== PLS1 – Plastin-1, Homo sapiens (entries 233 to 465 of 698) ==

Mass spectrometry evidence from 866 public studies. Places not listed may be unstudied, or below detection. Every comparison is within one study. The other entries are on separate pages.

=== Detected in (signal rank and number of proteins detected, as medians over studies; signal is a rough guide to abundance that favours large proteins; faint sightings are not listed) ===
- glioblastoma stem cells [rank 1300 of 3400 (1 study)]
- SK-MEL-147 cells [rank 2000 of 8000 (1 study)]
- ovarian tumor [rank 2000 of 7300 (3 studies, 1100 to 3700)]
- PANC-1 and stellate cell co-culture [rank 1100 of 2200 (1 study)]
- Patu-T cells [rank 1200 of 2800 (1 study)]
- retinal pigment epithelium [rank 2000 of 7100 (1 study)]
- medulla oblongata [rank 1300 of 2900 (1 study)]
- T-REx-293 cells [rank 2000 of 7100 (2 studies, 1900 to 2100)]
- OECM-1 cells [rank 1900 of 6700 (1 study)]
- NIH:OVCAR-3 cells [rank 1600 of 4900 (1 study)]
- prostate cancer organoids [rank 2000 of 7100 (1 study)]
- SW48 cells [rank 1400 of 3400 (1 study)]
- rectal cancer [rank 1500 of 4000 (1 study)]
- OV81.2 cells [rank 2000 of 7200 (1 study)]
- H1299 cells [rank 2000 of 7300 (3 studies, 1200 to 2800)]
- HBEC3-KT cells [rank 1600 of 4600 (1 study)]
- HMy2.C1R cells [rank 2100 of 7700 (1 study)]
- T-ALL cells [rank 2100 of 7500 (1 study)]
- MFM223 and MDA-MB-231 cells [rank 2000 of 6900 (1 study)]
- DKFZ-BT40 cells [rank 1800 of 5600 (1 study)]
- THP-1 cells [rank 1900 of 6100 (6 studies, 210 to 4900)]
- lung tumor [rank 1700 of 4700 (5 studies, 1500 to 3100)]
- PL45 cells [rank 1200 of 2500 (1 study)]
- RKO cells [rank 1800 of 5600 (8 studies, middle half 1600 to 2000)]
- kidney tubules [rank 1700 of 5000 (1 study)]
- CaOV3 cells [rank 1700 of 5000 (1 study)]
- Hs 766T cells [rank 1200 of 2400 (2 studies, 820 to 1600)]
- HEK293 Flp-In cells [rank 2300 of 8400 (1 study)]
- hepatocyte spheroids [rank 1400 of 3200 (3 studies, 1100 to 1500)]
- MDA-MB-415 cells [rank 1600 of 4000 (1 study)]
- HL-60 cells [rank 1700 of 4600 (2 studies, 1200 to 2100)]
- bronchial epithelial cells [rank 1700 of 4600 (2 studies, 840 to 2500)]
- MCF10A cells [rank 2000 of 6300 (7 studies, 1400 to 3300)]
- MDA-MB-231 cells [rank 1700 of 5000 (28 studies, middle half 1500 to 2200)]
- A375R cells [rank 1900 of 5600 (1 study)]
- lymphoma cell lines [rank 2400 of 9100 (1 study)]
- Jurkat cells [rank 2000 of 6500 (14 studies, middle half 1600 to 2500)]
- endometrium [rank 1600 of 4000 (1 study)]
- A431/CCKBR cells [rank 1500 of 3500 (1 study)]
- lymphoblastoid cells [rank 1300 of 2700 (1 study)]
- SNU-423 cells [rank 2000 of 6600 (1 study)]
- MOLT-4 cells [rank 1900 of 5600 (2 studies, 1800 to 2000)]
- bone marrow reticulocytes [rank 1000 of 1700 (1 study)]
- bile [rank 1100 of 2000 (2 studies, 1000 to 1200)]
- HEK293 cells [rank 1900 of 5700 (44 studies, middle half 1500 to 2400)]
- 1321N1 cells [rank 2700 of 11000 (1 study)]
- kidney tubular epithelial cells [rank 2500 of 9200 (1 study)]
- carotid artery [rank 1200 of 2200 (1 study)]
- urothelial cells (Homo sapiens with BK polyomavirus) [rank 2200 of 7500 (1 study)]
- urinary bladder [rank 1400 of 3100 (2 studies, 560 to 2300)]
- THP-1 macrophages [rank 2000 of 6300 (2 studies, 1400 to 2700)]
- pancreas [rank 1700 of 4500 (5 studies, 140 to 2300)]
- N/TERT keratinocytes [rank 1800 of 4700 (1 study)]
- SaOS-2 cells [rank 1900 of 5400 (2 studies, 1600 to 2300)]
- cultured cancer cells [rank 2400 of 8300 (1 study)]
- HK-2 cells (Homo sapiens with Severe acute respiratory syndrome coronavirus 2) [rank 1700 of 4300 (1 study)]
- HEK293T cells [rank 2000 of 5500 (41 studies, middle half 1500 to 2400)]
- JSQ-3 cells [rank 1500 of 3300 (1 study)]
- exocrine pancreas [rank 2000 of 5800 (2 studies, 1400 to 2600)]
- A1847 cells [rank 1800 of 4400 (1 study)]
- 143B cells [rank 1800 of 4500 (1 study)]
- hTERT RPE-1 cells [rank 2400 of 7800 (2 studies, 1800 to 3000)]
- HCA2 fibroblasts [rank 1200 of 2000 (1 study)]
- LX-2 cells [rank 2300 of 7300 (2 studies, 670 to 3900)]
- U251 cells [rank 2200 of 6600 (2 studies, 2000 to 2400)]
- induced pluripotent stem cells [rank 2400 of 7700 (15 studies, middle half 1800 to 3300)]
- urothelial cells [rank 2300 of 7500 (1 study)]
- granulosa cells [rank 1800 of 4600 (3 studies, 1800 to 2800)]
- 22Rv1 cells [rank 2000 of 5400 (6 studies, 350 to 3800)]
- H9 embryonic stem cells [rank 1800 of 4600 (1 study)]
- HaCaT cells [rank 2100 of 5800 (5 studies, 420 to 3300)]
- urothelial tumoroids [rank 1700 of 3800 (1 study)]
- head and neck squamous cell carcinoma tumor [rank 2600 of 9200 (1 study)]
- prostate [rank 1900 of 4700 (2 studies, 820 to 2900)]
- uterine fluid [rank 1300 of 2400 (1 study)]
- U2OS cells [rank 2200 of 6400 (15 studies, middle half 1600 to 2700)]
- pleura [rank 2100 of 5500 (1 study)]
- SUM159PT cells [rank 2100 of 5600 (5 studies, 1400 to 2600)]
- intrahepatic cholangiocarcinoma cell lines [rank 1400 of 2700 (1 study)]
- BT40 cells [rank 1900 of 4600 (1 study)]
- bladder cancer cell lines [rank 1900 of 4900 (1 study)]
- Caki-1 cells [rank 1600 of 3400 (1 study)]
- heart [rank 1200 of 2000 (1 study)]
- lung adenocarcinoma cells [rank 2400 of 7100 (2 studies, 1600 to 3200)]
- HT-1080 cells [rank 2500 of 8200 (3 studies, 2300 to 4100)]
- embryonic stem cells [rank 2400 of 7200 (5 studies, 1900 to 3900)]
- liver [rank 1900 of 4700 (19 studies, middle half 1300 to 2500)]
- DAOY cells [rank 2200 of 5900 (2 studies, 2000 to 2400)]
- BT-549 cells [rank 2200 of 5900 (4 studies, 1600 to 4500)]
- brain microvascular endothelial cells [rank 1900 of 4500 (4 studies, 1500 to 2200)]
- coronary artery endothelial cells [rank 2000 of 4800 (1 study)]
- HLE-B3 cells [rank 2000 of 4600 (1 study)]
- urothelial tumor cells [rank 1800 of 3700 (1 study)]
- A375 cells [rank 2300 of 6000 (12 studies, middle half 2100 to 2700)]
- glioblastoma cells [rank 2200 of 5400 (2 studies, 2000 to 2300)]
- H1944 cells [rank 1500 of 2700 (1 study)]
- NT2-D1 cells [rank 2000 of 4800 (1 study)]
- brain [rank 1900 of 4300 (2 studies, 1700 to 2200)]
- SK-BR-3 cells [rank 2200 of 5700 (2 studies, 1600 to 2800)]
- CD8+ T cells [rank 1600 of 2900 (1 study)]
- Huh-7 Lunet cells [rank 1500 of 2700 (1 study)]
- tumor [rank 2300 of 6200 (1 study)]
- SKM-1 cells [rank 2300 of 6000 (1 study)]
- hepatocytes [rank 1900 of 4100 (7 studies, 1500 to 3400)]
- bronchial epithelial cells (Homo sapiens with Severe acute respiratory syndrome coronavirus 2) [rank 2200 of 5400 (1 study)]
- SCC61 cells [rank 1700 of 3300 (1 study)]
- U-937 cells [rank 2400 of 6100 (4 studies, 110 to 3500)]
- breast cell lines [rank 1500 of 2300 (1 study)]
- adrenal gland [rank 2200 of 5600 (2 studies, 1200 to 3300)]
- choroid plexus organoids [rank 2400 of 6300 (1 study)]
- LOUCY cells [rank 1800 of 3600 (1 study)]
- craniopharyngioma [rank 2200 of 5300 (1 study)]
- RPTEC/TERT1 cells [rank 1800 of 3300 (2 studies, 1100 to 2500)]
- ACH-3P cells [rank 1600 of 2600 (1 study)]
- blood [rank 1800 of 3400 (1 study)]
- dermal microvascular endothelial cells [rank 2600 of 6700 (2 studies, 1100 to 4000)]
- melanoma cells [rank 2400 of 6100 (2 studies, 1300 to 3600)]
- mammary xenograft tumor (Homo sapiens with Mus musculus) [rank 2800 of 8100 (1 study)]
- Huh7 cells [rank 2700 of 7400 (9 studies, middle half 2100 to 3100)]
- HepAD38 cells [rank 2100 of 4400 (1 study)]
- JJN-3 cells [rank 2900 of 8400 (1 study)]
- SUP-T1 cells [rank 1800 of 3100 (1 study)]
- ovary [rank 1500 of 2300 (1 study)]
- NCI-H929 cells [rank 2900 of 8500 (1 study)]
- AC16 cells (Homo sapiens with Severe acute respiratory syndrome coronavirus 2) [rank 2100 of 4400 (1 study)]
- aortic smooth muscle cells [rank 2300 of 5300 (1 study)]
- BLM cells [rank 2800 of 7700 (1 study)]
- stem cell-derived cerebral organoids [rank 2400 of 5600 (1 study)]
- SNU-387 cells [rank 2600 of 6300 (2 studies, 340 to 4800)]
- 293T cells [rank 2800 of 7600 (1 study)]
- bronchial epithelial cells (Homo sapiens with Severe acute respiratory syndrome-related coronavirus) [rank 2400 of 5400 (1 study)]
- H4 neuroglioma cells [rank 1900 of 3500 (1 study)]
- OVCAR-3 cells [rank 3000 of 8700 (2 studies, 2600 to 3500)]
- OCI-Ly1 cells [rank 2900 of 7900 (1 study)]
- MelJuSo cells [rank 2700 of 6700 (1 study)]
- MEG-01 cells [rank 2800 of 7300 (2 studies, 2800 to 2900)]
- SET-2 cells [rank 2600 of 5900 (1 study)]
- HFFF2 cells (Homo sapiens with Human betaherpesvirus 5) [rank 2800 of 6800 (1 study)]
- 293T cells (Homo sapiens with Severe acute respiratory syndrome coronavirus 2) [rank 2900 of 7600 (1 study)]
- testis [rank 2500 of 5700 (1 study)]
- T24 cells [rank 2900 of 7700 (2 studies, 2600 to 3300)]
- A2780 cells [rank 2900 of 7300 (3 studies, 2300 to 2900)]
- HEL cells [rank 2500 of 5500 (1 study)]
- glioma stem cells [rank 3100 of 8500 (2 studies, 2300 to 3900)]
- HepaRG cells [rank 1700 of 2400 (1 study)]
- SCaBER cells [rank 2500 of 5400 (1 study)]
- iPSC-derived midbrain progenitor cells [rank 2800 of 6700 (1 study)]
- H460 cells [rank 2700 of 6500 (1 study)]
- small airway [rank 1700 of 2600 (1 study)]
- alveolar type 2 epithelial cells [rank 1800 of 2600 (1 study)]
- THP-1 macrophages (Homo sapiens with Vaccinia virus) [rank 2900 of 7200 (1 study)]
- hepatic progenitor cells [rank 2000 of 3400 (1 study)]
- ovarian carcinoma [rank 2300 of 4400 (1 study)]
- stem cell-derived islets [rank 2400 of 4700 (1 study)]
- K562 cells [rank 2700 of 6200 (19 studies, middle half 1900 to 3300)]
- HepG2 cells [rank 2800 of 6400 (18 studies, middle half 2300 to 3500)]
- H1975 cells [rank 1900 of 3000 (1 study)]
- keratinocytes [rank 2300 of 4200 (5 studies, 2100 to 2800)]
- AML cells [rank 2500 of 5200 (2 studies, 1800 to 3200)]
- CHME3 cells [rank 2200 of 3800 (1 study)]
- PEO1 cells [rank 2800 of 6300 (1 study)]
- Hs 578T cells [rank 2600 of 5500 (1 study)]
- BE(2)-C cells [rank 3000 of 7400 (1 study)]
- EA.hy926 cells [rank 3100 of 7900 (2 studies, 2500 to 3800)]
- SK-OV-3 cells [rank 2200 of 3900 (3 studies, 1700 to 2400)]
- iPS cells [rank 3000 of 7100 (2 studies, 2800 to 3300)]
- HEK293A cells [rank 2400 of 4400 (1 study)]
- Huh7 cells (Homo sapiens with SARS coronavirus) [rank 2900 of 6500 (1 study)]
- A673 cells [rank 2800 of 5900 (2 studies, 2300 to 3300)]
- cardiac organoids [rank 2900 of 6600 (1 study)]
- embryoid bodies [rank 3100 of 7200 (1 study)]
- KURAMOCHI cells [rank 2600 of 5100 (1 study)]
- HK-2 cells [rank 2500 of 4600 (2 studies, 1900 to 3100)]
- HAP1 cells [rank 3100 of 7100 (10 studies, middle half 2500 to 3500)]
- Merkel cell carcinoma xenograft tumor (Homo sapiens with Mus musculus) [rank 3800 of 11000 (1 study)]
- epithelial cells [rank 2000 of 2900 (1 study)]
- frontal cortex [rank 2300 of 3900 (2 studies, 2200 to 2500)]
- pancreatic neuroendocrine neoplasm [rank 3100 of 7000 (1 study)]
- HD-MB03 cells [rank 2500 of 4300 (2 studies, 1900 to 3100)]
- breast tumor [rank 2600 of 4700 (2 studies, 2000 to 3200)]
- fibroblasts (Homo sapiens with human cytomegalovirus) [rank 3100 of 6600 (1 study)]
- KG-1a cells [rank 2900 of 6000 (1 study)]
- HUVEC [rank 3600 of 8900 (2 studies, 1900 to 5400)]
- GSC456 glioblastoma stem cells [rank 3200 of 7000 (1 study)]
- Huh7 cells (Homo sapiens with MERS coronavirus) [rank 3200 of 6900 (1 study)]
- Flp-In T-REx 293 cells [rank 3500 of 8300 (1 study)]
- SiHa cells (Homo sapiens with Human papillomavirus type 16) [rank 2400 of 3900 (1 study)]
- iPSC-derived cardiomyocyte differentiation culture [rank 2600 of 4400 (1 study)]
- C3A cells [rank 2300 of 3400 (1 study)]
- CCRF-CEM cells [rank 2300 of 3600 (1 study)]
- CD34+ hematopoietic stem/progenitor cells [rank 3300 of 7000 (1 study)]
- Ramos cells [rank 3000 of 5500 (4 studies, 2200 to 3100)]
- iPSC-derived cardiomyocytes [rank 3700 of 8600 (2 studies, 3400 to 4000)]
- kidney organoids [rank 2600 of 4200 (1 study)]
- SK-MEL-2 cells [rank 3200 of 6600 (1 study)]
- U1 cells (Homo sapiens with Human immunodeficiency virus 1) [rank 3200 of 6400 (1 study)]
- MOLM-13 cells [rank 3300 of 6600 (2 studies, 1900 to 4600)]
- organotypic epidermis [rank 3300 of 6700 (1 study)]
- P12-ICHIKAWA cells [rank 2300 of 3300 (1 study)]
- HPNE cells [rank 2800 of 4900 (1 study)]
- ES-2 cells [rank 2800 of 4800 (1 study)]
- SK-N-BE(2) cells (Homo sapiens with Human alphaherpesvirus 3) [rank 3000 of 5600 (1 study)]
- RC-K8 cells [rank 3600 of 7800 (1 study)]
- MEL202 R625G-DEG cells [rank 3600 of 7900 (1 study)]
- temporal lobe [rank 2500 of 3800 (1 study)]
- Huh7 xenograft tumor (Homo sapiens with Mus musculus) [rank 2800 of 4400 (1 study)]
- Huh7 cells (Homo sapiens with Severe acute respiratory syndrome coronavirus 2) [rank 3600 of 7600 (1 study)]
- blood platelets [rank 2700 of 4100 (1 study)]
- SCC13 cells [rank 2800 of 4400 (1 study)]
- microglia [rank 3600 of 7200 (1 study)]
- NBL-S cells [rank 2600 of 3900 (1 study)]
- SH-SY5Y cells [rank 3800 of 8000 (10 studies, middle half 3100 to 4600)]
- HMC3 cells [rank 3800 of 8100 (2 studies, 2400 to 5200)]
- KCNR cells [rank 4000 of 8700 (1 study)]
- D283 Med cells [rank 4200 of 9600 (1 study)]
- SK-MEL-28 cells [rank 4500 of 11000 (1 study)]
- AC16 cells [rank 3500 of 6500 (2 studies, 3000 to 3900)]
- ERα-CALUX cells [rank 3000 of 4700 (1 study)]
- Kasumi-1 cells [rank 2900 of 4500 (1 study)]
- MIA PaCa-2 cells [rank 3600 of 6900 (4 studies, 3200 to 3900)]
- sperm [rank 3100 of 5000 (3 studies, 2600 to 3800)]
- SK-N-BE(2) cells [rank 3600 of 6600 (2 studies, 3000 to 4100)]
- trophectoderm-like cells [rank 4200 of 8600 (1 study)]
- bone marrow mesenchymal stem cells [rank 3800 of 7100 (1 study)]
- Ewing sarcoma xenograft tumors (Homo sapiens with Mus musculus) [rank 3500 of 5600 (1 study)]
- PLB-985 cells [rank 3600 of 5900 (1 study)]
- osteoblasts [rank 3900 of 7100 (1 study)]
- anterior lens capsule [rank 3500 of 5500 (1 study)]
- medulloblastoma [rank 4000 of 7200 (1 study)]
- SK-N-BE(2)-C cells [rank 3200 of 4700 (1 study)]
- leukemic stem/progenitor cells [rank 4200 of 7800 (1 study)]
- proximal tubular epithelial cells [rank 3800 of 6400 (1 study)]
- MM6 cells [rank 3700 of 5900 (1 study)]